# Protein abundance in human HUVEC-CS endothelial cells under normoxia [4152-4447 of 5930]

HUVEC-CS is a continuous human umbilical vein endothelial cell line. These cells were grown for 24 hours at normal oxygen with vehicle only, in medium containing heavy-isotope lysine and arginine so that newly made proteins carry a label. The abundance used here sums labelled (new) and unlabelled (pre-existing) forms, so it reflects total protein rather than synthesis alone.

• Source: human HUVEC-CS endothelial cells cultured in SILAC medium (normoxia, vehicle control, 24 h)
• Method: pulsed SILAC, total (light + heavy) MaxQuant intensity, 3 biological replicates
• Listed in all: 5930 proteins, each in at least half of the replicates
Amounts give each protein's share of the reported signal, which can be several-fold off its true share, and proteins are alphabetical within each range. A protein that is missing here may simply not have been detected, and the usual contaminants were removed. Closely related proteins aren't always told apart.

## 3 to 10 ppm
• ABCC1
• ABL2
• ABRAXAS2
• ABT1
• ACBD5
• ACD
• ACP2
• ADAT1
• ADCY3
• AFAP1L2
• AGPAT5
• AHDC1
• AKAP10
• AKT1
• AKTIP
• ANAPC4
• ANAPC5
• ANKRD11
• ANKRD39
• ANKZF1
• APPL2
• ARHGEF11
• ARID4B
• ARNT
• ATXN7L3B
• BCL9L
• C17orf75
• CAMK4
• CANT1
• CCDC127
• CCDC25
• CCNB2
• CD46
• CDC26
• CDK2AP1
• CDK5RAP2
• CEBPB
• CENPE
• CETN3
• CGN
• CHAC2
• CHML
• CHMP2A
• CLK1
• CNOT7
• COG1
• COG6
• CPD
• CWC22
• CXXC1
• DCTN5
• DDB2
• DEPDC1B
• DMAP1
• DNTTIP1
• DOCK10
• DPP7
• DUS2
• DUSP11
• EIF4E2
• EML2
• EPB41L5
• ESCO2
• EYA3
• FAM241B
• FBXW11
• FGD6
• FIGNL1
• FIRRM
• FKBP14
• FLVCR1
• FNBP4
• FNDC3A
• FOXRED1
• FUCA1
• FZD6
• GFM2
• GGCX
• GOLGA7
• GPATCH11
• GPATCH8
• GPRC5A
• GSTCD
• GTF2A1/GTF2A1L
• HAUS6
• HEMK2
• HMGN1
• HOMER3
• HSP90AA2P
• HYCC1
• IBA57
• IFRD1
• IFRD2
• INPP5B
• INTS14
• IRAK4
• ISG15
• ITSN2
• KAT7
• KCTD9
• KIFAP3
• KLC4
• KTI12
• LIMA1
• LRIF1
• LRRC8C
• MAN1A2
• MAP3K20
• MAPK3
• MAPKAP1
• MARK1
• MAX
• MBD1
• MCM3AP
• MCM8
• MED8
• MEPCE
• MFN1
• MGAT1
• MICALL2
• MINPP1
• MIS12
• MLF2
• MLLT1
• MOCS3
• MRPL34
• MRS2
• MTF2
• MTFR1L
• MTMR14
• MTPAP
• MYO18A
• NAA20
• NAA38
• NCBP2
• NDUFA11
• NDUFAB1
• NDUFB8
• NEU1
• NFAT5
• NFKBIB
• NHEJ1
• NHSL1
• NOCT
• NOTCH1
• NPRL3
• NR2C2
• NT5C3B
• OSBPL2
• OSBPL3
• OTUD7B
• PALS2
• PARP14
• PAX6
• PAXBP1
• PAXX
• PCNT
• PDF
• PDXP
• PEX13
• PGM2L1
• PHC2
• PHF10
• PHF14
• PHKA1
• PIK3C3
• PLA2G4A
• PLAUR
• PLEKHF1
• PLSCR3
• PODXL
• POLG
• POLR1F
• POLR3A
• POLR3F
• PPP1R12C
• PRKCD
• PRKCZ
• PRXL2A
• PSRC1
• PTDSS1
• PTPMT1
• PTPN2
• PTPRA
• QRSL1
• RAB23
• RAD51C
• RASA1
• RASSF2
• RGPD8
• RING1
• RIOX2
• RNF113A
• RPS6KA3
• RRM2B
• RRP36
• SELENON
• SELENOO
• SLC25A19
• SLC25A4
• SLC35E1
• SLC5A3
• SLFN5
• SLMAP
• SNX17
• SPAG1
• SPIRE1
• SPRYD7
• SPTBN2
• SRPK2
• SS18
• STARD13
• STAT2
• STAT6
• STEAP3
• STEEP1
• STK25
• STK3
• SUOX
• SUPT4H1
• TADA3
• TAF7
• TAOK1
• TASOR
• TBC1D10B
• TBC1D24
• TCEAL4
• TCF20
• TFPI2
• THAP4
• TLE1
• TMED8
• TMEM201
• TMEM209
• TMEM259
• TMEM38B
• TMTC3
• TNIP1
• TOPBP1
• TOR1B
• TRAFD1
• TRAPPC8
• TRMT1L
• TRMT5
• TRNAU1AP
• TSPYL1
• TSSC4
• TTC38
• UBAC1
• UBAP1
• UBE2E1
• UBE2R2
• UBP1
• UBXN6
• USP4
• VARS2
• VPS13C
• VPS33B
• VPS37B
• VPS50
• WAC
• WDR20
• WRNIP1
• XPO6
• YIF1B
• YJU2
• ZBTB1
• ZBTB7A
• ZFP36L1
• ZHX3
• ZMYM3
• ZNF277
• ZNF330
• ZNF579
• ZNHIT2

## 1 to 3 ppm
• AFG2B
• ANKRD54
• ARGLU1
• ATG13
• CDR2
• CFAP298
• CTNNBIP1
• EIPR1
• FRMD6
• IRAK2
• MRPL51
• NOTCH2
• PDE4DIP
• PHKB
• PRTFDC1
• RPTOR
• SHROOM1
• SPTA1
• TIMM8B
• TTPAL
• WASHC2C